## Serpinc1 – Antithrombin-III, Mesocricetus auratus

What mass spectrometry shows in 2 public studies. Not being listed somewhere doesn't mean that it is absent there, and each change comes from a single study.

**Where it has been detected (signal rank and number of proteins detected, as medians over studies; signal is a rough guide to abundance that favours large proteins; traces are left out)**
BHK-21 cells; rank 2600 of 7000 (1 study)

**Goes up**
HDL (1.063-1.21 g/ml density fraction) isolated from plasma of chow-fed golden Syrian hamsters | human CETP adenovirus vs Ad-Null adenovirus | quantified only in Human CETP (n=4)

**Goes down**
hamster BHK-21 fibroblast cells | 4 °C cold exposure vs 37 °C | 1.6-fold (n=4)